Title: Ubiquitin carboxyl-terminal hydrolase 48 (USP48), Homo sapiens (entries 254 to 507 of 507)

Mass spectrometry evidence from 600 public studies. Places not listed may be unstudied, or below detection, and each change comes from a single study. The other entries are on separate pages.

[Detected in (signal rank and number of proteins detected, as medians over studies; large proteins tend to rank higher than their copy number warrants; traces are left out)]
• Caco-2 cells (Homo sapiens with Severe acute respiratory syndrome coronavirus 2) [no. 3100 of 6300 (2 studies, 2700 to 3500)]
• HCT-15 cells [no. 3000 of 5900 (2 studies, 2300 to 3700)]
• SK-MEL-2 cells [no. 3200 of 6600 (1 study)]
• HEL cells [no. 2900 of 5500 (1 study)]
• AMO-1 cells [no. 2800 of 5300 (1 study)]
• Huh7 cells (Homo sapiens with Severe acute respiratory syndrome coronavirus 2) [no. 3000 of 5900 (2 studies, 2800 to 3300)]
• MDA-MB-468 cells [no. 3200 of 6700 (3 studies, 3000 to 3700)]
• 2102Ep cells [no. 2200 of 3200 (1 study)]
• prefrontal cortex [no. 3700 of 8500 (1 study)]
• iPSC-derived cardiomyocyte differentiation culture [no. 2600 of 4400 (1 study)]
• CHME3 cells [no. 2400 of 3800 (1 study)]
• SNU-C5 cells (Homo sapiens with Escherichia coli) [no. 3800 of 9100 (1 study)]
• hematopoietic stem cells [no. 2300 of 3500 (1 study)]
• ERα-CALUX cells [no. 2700 of 4700 (1 study)]
• MCF10A cells [no. 3400 of 7300 (4 studies, 2300 to 4600)]
• HUVEC [no. 3200 of 6500 (5 studies, 2200 to 3300)]
• colon organoids [no. 3000 of 5400 (2 studies, 2300 to 3600)]
• coronary artery endothelial cells [no. 2800 of 4800 (1 study)]
• metastatic pancreatic ductal adenocarcinoma tumor [no. 3400 of 7000 (1 study)]
• HaCaT cells [no. 3700 of 8400 (3 studies, 2300 to 3900)]
• dentate gyrus [no. 2800 of 4900 (1 study)]
• gastric cancer cell lines [no. 3500 of 7500 (1 study)]
• OVCAR-3 cells [no. 3800 of 8700 (2 studies, 3100 to 4500)]
• hTERT RPE-1 cells [no. 3600 of 7800 (2 studies, 2900 to 4300)]
• prostate cancer cells [no. 3700 of 8400 (2 studies, 3500 to 4000)]
• HT-29 cells [no. 3700 of 8300 (4 studies, 1400 to 4600)]
• SW620 cells [no. 3400 of 6800 (3 studies, 2900 to 3900)]
• SNU-C5 cells [no. 3700 of 8000 (1 study)]
• iPSC-derived neurons [no. 3600 of 7500 (4 studies, 1500 to 4600)]
• NB1 cells [no. 3800 of 8300 (2 studies, 3700 to 3900)]
• Calu-3 cells (Homo sapiens with Severe acute respiratory syndrome coronavirus 2) [no. 3600 of 7400 (3 studies, 2700 to 5300)]
• NT2-D1 cells [no. 2900 of 4800 (1 study)]
• brain microvascular endothelial cells [no. 3000 of 5300 (3 studies, 2200 to 3200)]
• OCI-AML3 cells [no. 3200 of 6000 (1 study)]
• breast tumor [no. 2900 of 4700 (2 studies, 2600 to 3200)]
• kidney endothelial cells [no. 3900 of 8500 (1 study)]
• 22Rv1 cells [no. 3500 of 6700 (3 studies, 3000 to 4100)]
• MFM223 and MDA-MB-231 cells [no. 3600 of 6900 (1 study)]
• A431 cells [no. 3800 of 8000 (2 studies, 3200 to 4500)]
• anterior lens capsule [no. 3200 of 5500 (1 study)]
• A549-ACE2 cells [no. 3300 of 5700 (2 studies, 3100 to 3500)]
• iPSC-derived myoblasts [no. 3300 of 5700 (1 study)]
• transplanted colon organoids [no. 2900 of 4700 (1 study)]
• HFF-1 cells [no. 3700 of 7200 (2 studies, 3300 to 4000)]
• H441 cells [no. 3800 of 7700 (2 studies, 3700 to 3900)]
• THP-1 macrophages (Homo sapiens with Vaccinia virus) [no. 3700 of 7200 (1 study)]
• SKOV3-IP1 cells [no. 3400 of 6300 (1 study)]
• neural stem cells [no. 4000 of 8400 (2 studies, 3900 to 4100)]
• LPS141 cells [no. 3500 of 6600 (1 study)]
• Huh7 cells [no. 3800 of 7600 (7 studies, 3000 to 5300)]
• KCNR cells [no. 4100 of 8700 (1 study)]
• lung endothelial cells [no. 4000 of 8500 (1 study)]
• PC-3 cells [no. 3800 of 7500 (5 studies, 2600 to 4800)]
• T-REx-293 cells [no. 3700 of 7100 (2 studies, 3600 to 3800)]
• LNCaP AI cells [no. 3600 of 6700 (1 study)]
• LNCaP cells [no. 3500 of 6300 (5 studies, 2500 to 4500)]
• MAST109 cells [no. 4100 of 8700 (1 study)]
• NCI-H660 cells [no. 4300 of 9500 (1 study)]
• mesenchymal stem cells [no. 3700 of 7200 (2 studies, 3000 to 4400)]
• A549-ACE2 cells (Homo sapiens with Severe acute respiratory syndrome coronavirus 2) [no. 3300 of 5700 (2 studies, 3100 to 3500)]
• BLM cells [no. 3900 of 7700 (1 study)]
• MNT-1 cells [no. 3400 of 5800 (2 studies, 2300 to 4500)]
• placenta barrier model [no. 3800 of 7000 (1 study)]
• endothelial cells [no. 2900 of 4300 (1 study)]
• vertebra bone marrow [no. 3300 of 5400 (1 study)]
• A375 cells [no. 3700 of 6800 (7 studies, 500 to 4600)]
• cardiac organoids [no. 3200 of 5100 (2 studies, 2500 to 4000)]
• tumor [no. 3600 of 6200 (1 study)]
• liver endothelial cells [no. 4100 of 8400 (1 study)]
• AGS cells [no. 3300 of 5300 (3 studies, 3200 to 4100)]
• A549 cells [no. 3900 of 7500 (13 studies, middle half 3700 to 4100)]
• LP-1 cells [no. 4100 of 8100 (1 study)]
• KM12C cells [no. 3700 of 6800 (1 study)]
• SW1990 cells [no. 3800 of 7000 (1 study)]
• Mast97 cells [no. 4300 of 8700 (1 study)]
• HepG2 cells [no. 4100 of 8200 (9 studies, middle half 3500 to 4400)]
• AC16 cells [no. 3700 of 6500 (2 studies, 3600 to 3800)]
• CD8+ CAR-T cells [no. 3700 of 6400 (1 study)]
• HepAD38 cells [no. 3100 of 4400 (1 study)]
• T cells [no. 3400 of 5400 (1 study)]
• bladder cancer cell lines [no. 3200 of 4900 (1 study)]
• OPM-2 cells [no. 4200 of 8100 (1 study)]
• CD4+ T cells [no. 4100 of 7700 (2 studies)]
• BJ-5ta cells [no. 3800 of 6400 (1 study)]
• SK-N-BE(2) cells [no. 3800 of 6600 (2 studies, 2800 to 4800)]
• KM12SM cells [no. 3900 of 6700 (1 study)]
• fibroblasts (Homo sapiens with human cytomegalovirus) [no. 3800 of 6600 (1 study)]
• ovarian tumor [no. 4100 of 7300 (3 studies, 4000 to 4200)]
• EBC-1 cells [no. 4000 of 7100 (1 study)]
• pelvis bone marrow [no. 3600 of 5500 (1 study)]
• cardiac endothelial cells [no. 4400 of 8400 (1 study)]
• iPSC-derived dopaminergic neurons [no. 4500 of 8800 (1 study)]
• iPSC-derived microglia [no. 3900 of 6500 (1 study)]
• RCC4 cells [no. 3900 of 6300 (1 study)]
• exocrine pancreas parenchyma [no. 3700 of 5900 (1 study)]
• pelvis [no. 3600 of 5400 (1 study)]
• bone marrow plasma cells [no. 3800 of 5900 (1 study)]
• Huh7 cells (Homo sapiens with SARS coronavirus) [no. 3900 of 6500 (1 study)]
• blood outgrowth endothelial cells [no. 4500 of 8300 (1 study)]
• THP-1 macrophages [no. 3600 of 5500 (3 studies, 350 to 3700)]
• OECM-1 cells [no. 4000 of 6700 (1 study)]
• HFFF-TERT fibroblasts (Homo sapiens with human cytomegalovirus) [no. 3700 of 5800 (1 study)]
• breast [no. 3800 of 5900 (1 study)]
• astrocytes (Homo sapiens with Human immunodeficiency virus 1 with Severe acute respiratory syndrome coronavirus 2) [no. 3700 of 5600 (1 study)]
• lung [no. 4900 of 9800 (2 studies, 4100 to 5800)]
• proximal tubular epithelial cells [no. 4000 of 6400 (1 study)]
• COR-L24 cells [no. 4600 of 8500 (1 study)]
• pancreatic tumor [no. 4500 of 8200 (2 studies, 4500 to 4600)]
• mammary xenograft tumor (Homo sapiens with Mus musculus) [no. 4500 of 8100 (1 study)]
• brain organoids (Homo sapiens with Oropouche virus) [no. 3600 of 5200 (1 study)]
• dermal fibroblasts [no. 4000 of 6400 (3 studies, 2800 to 4500)]
• LS1034 cells [no. 4500 of 7900 (1 study)]
• astrocytes [no. 3800 of 5600 (1 study)]
• enteroids [no. 4000 of 6300 (1 study)]
• astrocytes (Homo sapiens with Severe acute respiratory syndrome coronavirus 2) [no. 3800 of 5600 (1 study)]
• HCCLM3 cells [no. 3900 of 5800 (1 study)]
• SW480 cells [no. 4300 of 6900 (7 studies, 3100 to 4800)]
• OV81.2 cells [no. 4400 of 7200 (1 study)]
• hESC-derived organoids [no. 4400 of 7200 (1 study)]
• hepatic stellate cells [no. 4200 of 6400 (1 study)]
• SNU-423 cells [no. 4300 of 6600 (1 study)]
• colorectal cancer organoids [no. 4200 of 6300 (2 studies, 4100 to 4300)]
• articular chondrocytes [no. 4600 of 7200 (1 study)]
• PSN1 cells [no. 5100 of 8900 (1 study)]
• colorectal tumor [no. 5400 of 10000 (1 study)]
• MCF7 and T47D cells [no. 4600 of 7400 (1 study)]
• A549 cells (Homo sapiens with Influenza A virus) [no. 5000 of 8800 (2 studies, 4400 to 5700)]
• cholangiocytes [no. 4700 of 7500 (1 study)]
• iPSC-derived astrocytes [no. 4500 of 6900 (3 studies, 3400 to 4900)]
• NCI-H2030 cells [no. 4300 of 6200 (1 study)]
• pericytes [no. 4400 of 6500 (1 study)]
• NCI-H1975 cells [no. 5000 of 7900 (1 study)]
• Hep3B2.1-7 cells [no. 4500 of 6600 (1 study)]
• TT cells [no. 5100 of 8100 (1 study)]
• BE(2)-C cells [no. 5000 of 7400 (1 study)]
• valve interstitial cells [no. 5000 of 7600 (1 study)]
• A-498 cells [no. 5000 of 7400 (1 study)]
• SK-MEL-147 cells [no. 5200 of 8000 (1 study)]
• iPSC-derived macrophages [no. 5900 of 9100 (1 study)]

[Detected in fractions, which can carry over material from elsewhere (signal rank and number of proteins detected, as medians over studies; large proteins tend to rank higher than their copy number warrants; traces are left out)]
• BEAS-2B cells, nucleus [no. 690 of 3600 (1 study)]
• Huh7 cells, nucleus [no. 930 of 4200 (1 study)]
• K562 cells, NP-40-soluble fraction [no. 1100 of 5400 (1 study)]
• fibroblasts, nucleus (Homo sapiens with Murine respirovirus) [no. 1200 of 6600 (1 study)]
• fibroblasts, nucleus [no. 1300 of 6600 (1 study)]
• HEK293F cells, nucleus [no. 1100 of 5100 (1 study)]
• KBM-7 cells, chromatin [no. 920 of 3200 (1 study)]
• HEK293 cells, chromatin [no. 1100 of 4500 (1 study)]
• naive pluripotent stem cells, chromatin [no. 1300 of 5600 (1 study)]
• angular gyrus, sarkosyl-insoluble fraction [no. 1500 of 7500 (1 study)]
• BLaER1 cells, chromatin [no. 1300 of 4800 (1 study)]

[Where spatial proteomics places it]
• nucleus [NCI-H1568 cells, NCI-H1975 cells, NCI-H2009 cells, NCI-H727 cells, U2OS cells, HEK293 cells]
• nucleosol [HCC827 cells, MCF7 cells, NCI-H322 cells]

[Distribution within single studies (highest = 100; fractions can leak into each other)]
• HCC2157 cells 100, MDA-MB-453 cells 76, BT-549 cells 58, HCC1599 cells 57, down to HCC1937 cells 43
• embryonic stem cells 100, embryoid bodies 83, foreskin fibroblasts 53
• SET-2 cells 100, EOL-1 cells 66, UT-7 cells 63, MV4-11 cells 56, down to OCI-AML3 cells 21
• SK-MEL-1 cells 100, SH-4 cells 91, G-361 cells 89, SK-MEL-3 cells 68, down to A375 cells 45
• SU.86.86 cells 100, KYSE-270 cells 96, COR-L24 cells 38, TT cells 26
• HEK293T cells 100, Jurkat cells 81, SK-N-AS cells 73, CAL-33 cells 28
• HuH-6 cells 100, HLF cells 99, HLE cells 86, SNU-387 cells 76, down to HuH-1 cells 25
• K562 cells 100, SK-MEL-2 cells 50, LPS141 cells 32, BLM cells 31, down to SK-MEL-147 cells 14
• PANC-1 cells 100, HPAC cells 99, MIA PaCa-2 cells 69, SW1990 cells 47, down to Panc 10.05 cells 8
• K562 cells 100, Jurkat cells 43, RKO cells 42, HEK293 cells 38, down to HepG2 cells 13
• Huh-6 cells 100, HLF cells 98, PH5CH-LTm cells 95, HLE cells 86, down to HuH-1 cells 25
• GIN8 cells 100, GIN28 cells 73, GIN31 cells 21
• fractions of neural stem cells: nucleus 100, whole 18, cytosol 6
• K562 cells 100, MOLM-16 cells 94, NOMO-1 cells 37

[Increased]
• human A1847 ovarian cancer cells | dBET6-resistant vs parental | 1.7-fold (n=4)
• human C3A hepatocellular carcinoma cells | 3D culture vs 2D culture | 1.7-fold (n=3)
• human HCT116 colorectal cancer cells | miR-497-5p mimic vs negative control mimic | 2.1-fold (n=3)
• crude chromatin fraction of human HEK293 cells | heat shock vs control | 3.8-fold (n=3)
• crude chromatin fraction of human HEK293 cells | heat shock followed by recovery vs control | 4.4-fold (n=3)
• cytosolic fraction of human HEK293 cells | MG132 vs untreated, in Tim8b knockout | 1.5-fold (n=3)
• human hematopoietic stem cells cultured ex vivo | day 11 vs day 7 of culture | 2.4-fold (n=4)
• early-stage non-small cell lung cancer tumours | large cell neuroendocrine carcinoma vs adenocarcinoma | 1.4-fold (n=10)

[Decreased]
• human 1BR3-hTERT immortalized fibroblasts | 6 Gy irradiation (48 h) vs untreated, in PBRM1 knockout cells | 1.5-fold (n=2)
• human A375 melanoma cells | gemcitabine (20 nM, 24 h) vs untreated | 1.7-fold (n=3)
• human A375 melanoma cells | CR-1-31-B (10 nM, 36 h) vs DMSO | 1.8-fold (n=4)
• human CHLA-25 Ewing sarcoma cells with doxycycline-inducible EWSR1-ERG shRNA | doxycycline-induced EWSR1-ERG knockdown vs untreated | 1.6-fold (n=3)
• 10-week cortical organoids differentiated from human induced pluripotent stem cells vs human induced pluripotent stem cells (UCLiOO017-A-1 line) | cortical organoids (IDMA medium) vs undifferentiated iPSCs | 2.4-fold (n=3)
• 10-week cortical organoids differentiated from human induced pluripotent stem cells vs human induced pluripotent stem cells (UCLiOO017-A-1 line) | cortical organoids (BrainPhys medium) vs undifferentiated iPSCs | 3.1-fold (n=3)
• cultured human cells | covalent PIN1 inhibitor CL41 vs DMSO | 4.3-fold (n=2)
• cultured human cells | covalent PIN1 inhibitor CL71 vs DMSO | 2.3-fold (n=2)
• cultured human cells | covalent PIN1 inhibitor CL74 vs DMSO | 1.8-fold (n=2)
• FACS-sorted erythroid cells from in vitro differentiation of human CD34+ hematopoietic stem and progenitor cells | orthochromatic stage vs polychromatophilic stage | 1.5-fold (n=4)
• human HCT116 colon cancer cells | 40 µM berberine vs DMSO control | quantified only in control (n=3, technical repeats)
• human HT-1080 fibrosarcoma cells | elesclomol with CuCl2 vs vehicle (DMSO) | 1.5-fold (n=3)
• human HT29 colorectal cancer cells | PHD2 and GSTP1 double knockout vs control | 1.6-fold (n=3)
• NP-40-insoluble fraction of human IMR90 lung fibroblasts | replicative senescent vs proliferative | 1.5-fold (n=4)
• NP-40-insoluble fraction of human IMR90 lung fibroblasts | replicative senescent vs proliferative, both ATP-supplemented | 1.5-fold (n=4)
• proliferative early-passage human IMR90 lung fibroblasts | Inflachromene (5 days) vs untreated | 1.8-fold (n=3)
• induced hepatocytes differentiated from human iPSCs in culture vs human induced pluripotent stem cells | induced hepatocytes vs iPSCs, both control | quantified only in iPSC control (n=5)
• human hiPSC-derived Ngn2-induced neurons vs human hiPSCs | Ngn2-induced neurons (18 days) vs hiPSCs | 2.7-fold (n=2)
• human iPSC-derived cardiomyocytes | day 60 vs day 5 of maturation, wild type | 5.1-fold (n=3)
• human induced pluripotent stem cells differentiated into keratinocytes in culture | day 17 of differentiation vs day 0 | 1.8-fold (n=5)
• human KOLF2.1J iPSCs differentiated into neurons in culture | day 7 of neuronal differentiation vs undifferentiated iPSCs | 1.8-fold (n=5)
• human KOLF2.1J iPSCs differentiated into neurons in culture | day 14 of neuronal differentiation vs undifferentiated iPSCs | 1.5-fold (n=5)
• human KOLF2.1J iPSCs differentiated into neurons in culture | day 21 of neuronal differentiation vs undifferentiated iPSCs | 1.7-fold (n=5)
• human KOLF2.1J iPSCs differentiated into neurons in culture | day 28 of neuronal differentiation vs undifferentiated iPSCs | 2-fold (n=5)
• human NGN3-inducible iPSC-derived neurons (NGN3m line) differentiated in culture | day 5 vs day 0 of doxycycline-induced NGN3 differentiation | 1.9-fold (n=3)
• human NGN3-inducible iPSC-derived neurons (NGN3m line) differentiated in culture | day 5 vs day 3 of doxycycline-induced NGN3 differentiation | 1.8-fold (n=3)
• human Ff-I01 iPSCs differentiated into hepatocyte-like cells in 2D culture | day 4 of differentiation vs day 0 iPSCs | 1.4-fold (n=2)
• human Ff-I01 iPSCs differentiated into hepatocyte-like cells in 2D culture | day 7 of differentiation vs day 0 iPSCs | 2.5-fold (n=3)
• human Ff-I01 iPSCs differentiated into hepatocyte-like cells in 2D culture | day 9 of differentiation vs day 0 iPSCs | 2.6-fold (n=3)
• human Ff-I01 iPSCs differentiated into hepatocyte-like cells in 2D culture | day 11 of differentiation vs day 0 iPSCs | 2.8-fold (n=3); this study has 3 more such comparisons
• human jejunal enteroids derived from adult stem cells | apical-out suspension culture vs Matrigel culture, both in differentiation medium for 6 days | 5.7-fold (n=4)
• human JMSU1 bladder cancer cells | erdafitinib-resistant vs parental | 1.6-fold (n=3)
• human K029A melanoma cells | chronic BRAF-inhibitor resistant vs parental, both DMSO-treated | 3-fold (n=3)
• NP-40-soluble proteins of human K562 cells | heat shock (0 h recovery) vs mock shock | 1.9-fold (n=3)
• NP-40-soluble proteins of human K562 cells | heat shock (1 h recovery) vs mock shock | 1.7-fold (n=3)
• NP-40-soluble proteins of human K562 cells | heat shock (2 h recovery) vs mock shock | 1.7-fold (n=3)
• NP-40-soluble proteins of human K562 cells | heat shock (3 h recovery) vs mock shock | 1.4-fold (n=3)
• lysosomes isolated by Lyso-IP from human K562 CRISPRi cells (total lysosomal extract) | ATP6V1E1 knockdown vs non-targeting control | 1.6-fold (n=3)
• human MDA-MB-231 triple-negative breast cancer cells | cisplatin-resistant vs cisplatin-sensitive | 1.6-fold (n=3)
• human MDA-MB-231 breast cancer cells | palbociclib (7 days) vs DMSO, in serum-containing medium | 1.6-fold (n=2)
• human MDA-MB-231 breast cancer cells | palbociclib (7 days) vs DMSO, serum-free medium for the last 24 h | 1.6-fold (n=3)
• pancreatic cells differentiated in vitro from human embryonic stem cell line HUES8 | day 59 duct-like organoids vs day 13 pancreatic progenitors | 1.6-fold (n=3)
• human PC3 cells | compound T (48 h) vs DMSO | 2.2-fold (n=3)
• human ReNcell neural stem cells differentiated into neurons | day 18 vs day 0 of neuronal induction, 2D culture | 1.3-fold (n=2)
• human SH-SY5Y neuroblastoma cells | differentiation for 10 days vs undifferentiated, wild type | 1.9-fold (n=3)
• human SW1222 colorectal cancer cells | acidic pH 6.4 vs pH 7.4, both in hypoxia | 1.8-fold (n=3)
• culture supernatant of human THP-1 cells | TNF plus cycloheximide (4 h) vs before treatment | 2.6-fold (n=4)
• culture supernatant of human THP-1 cells | TNF plus cycloheximide (24 h) vs before treatment | quantified only in 0 h (n=4)
• PMA-differentiated human THP-1 macrophages vs human THP-1 cells | PMA-differentiated M0 macrophages vs undifferentiated THP-1 monocytes | 2.9-fold (n=3)
• human U251 glioblastoma cells under continuous temozolomide treatment | temozolomide for 6 days vs untreated | 1.6-fold (n=5)
• chromatin fraction of human U2OS cells | H2O2 (5 min) vs untreated | 1.9-fold (n=4)
• chromatin fraction of human U2OS cells | H2O2 (20 min) vs untreated | 2.1-fold (n=4)
• primary human umbilical vein endothelial cells (HUVEC) | 1 mM glyoxal (48 h) vs untreated | 1.8-fold (n=4)
• human WaGa Merkel cell carcinoma cells | TA shRNA knockdown vs no knockdown, both with doxycycline for 9 days | 1.7-fold (n=3)
• human WI-38 fibroblast cells | aging vs control | 1.9-fold

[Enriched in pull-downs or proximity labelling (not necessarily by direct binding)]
• anti-HA pull-downs of lysate from human BT549 breast cancer cells | HA-Ub-PA probe pull-down vs no-probe control | quantified only in HA-Ub-PA probe (n=2)
• anti-HA pull-downs of lysate from human BT549 breast cancer cells | HA-Ub-VME probe pull-down vs no-probe control | quantified only in HA-Ub-VME probe (n=2)
• streptavidin pull-downs of BN2-labeled proteins from human cells with doxycycline-inducible APEX2-ILK | APEX2-ILK induced vs not induced | 2.5-fold (n=3)
• anti-HA pull-downs from formaldehyde-crosslinked human HAP1 cells | SRBD1-HA pull-down vs parental cells without HA tag | 4.7-fold (n=4)
• GFP-Trap pull-downs from nuclear-enriched extracts of human HEK293 Flp-In T-REx cells | eGFP-FAN1 pull-down vs parental cells without GFP-FAN1 | quantified only in eGFP-FAN1 bait (n=4)
• pull-downs from the nuclear fraction of DSP-crosslinked human HEK293-F cells | anti-CCT3 IP vs mock IgG IP, nuclear fraction | quantified only in nucleus CCT3 (n=4)
• anti-GFP chromatin pull-downs from human HEK293T cells with doxycycline-induced GFP-tagged protein | ZBTB11-GFP pull-down vs GFP alone | quantified only in ZBTB11-GFP (n=2)
• streptavidin-bead pull-downs from human HEK293T cell lysate | nucleosome pull-down vs empty beads | quantified only in nucleosome (n=3)
• streptavidin-bead pull-downs from human HEK293T cell lysate | chromatosome (unmodified H1.2) pull-down vs empty beads | quantified only in chromatosome unmodified (n=3)
• anti-HA pull-downs from human SH-SY5Y neuroblastoma cell lysates | HA-Ub-PA probe pull-down vs no-probe control | quantified only in probe, DMSO (n=2)
• RIME chromatin pull-downs from human VCaP cells | SUMO2/3 pull-down vs IgG control pull-down, vehicle-treated | 18-fold (n=3)

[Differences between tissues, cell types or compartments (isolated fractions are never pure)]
• Homo sapiens | blood outgrowth endothelial cells vs umbilical vein endothelial cells, both untreated | 1.7-fold lower (n=3)
• Homo sapiens CD4+ T cells | nucleus vs cytosol, resting cells | 1.9-fold higher (n=3)
• Homo sapiens | foreskin fibroblasts vs H9 embryonic stem cells | 1.6-fold lower (n=3)
• Homo sapiens | foreskin fibroblasts vs HS980 embryonic stem cells | 1.9-fold lower (n=3)
• Homo sapiens HEK293F cells | nuclear fraction vs cytoplasmic fraction | 4.4-fold higher (n=4)
• Homo sapiens iPSC-derived cortical neurons | neurites vs somata, wild-type ZNF804A | 1.9-fold lower (n=5)
• Homo sapiens | KURAMOCHI vs CAOV3 cells | 1.5-fold higher (n=6)
• human neural stem cells | nucleus vs whole cell input | 5.4-fold higher (n=4)
• human neural stem cells | nucleus vs cytosol | 15-fold higher (n=4)
• Homo sapiens skeletal muscle | type II vs type I fibers, before training | quantified only in Men type II pre (n=12)
• Homo sapiens skeletal muscle | type II vs type I fibers, before training | quantified only in Women type II pre (n=12)

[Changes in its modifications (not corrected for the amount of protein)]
• S886 phosphorylation (Q86UV5): human 59M ovarian cancer cells | CT45 siRNA vs control siRNA, untreated | 1.5-fold higher (n=4)
• S888 phosphorylation (Q86UV5): human HEL erythroleukemia cells carrying JAK2 V617F | YBX1 shRNA knockdown vs non-targeting shRNA | 6.8-fold higher (n=4)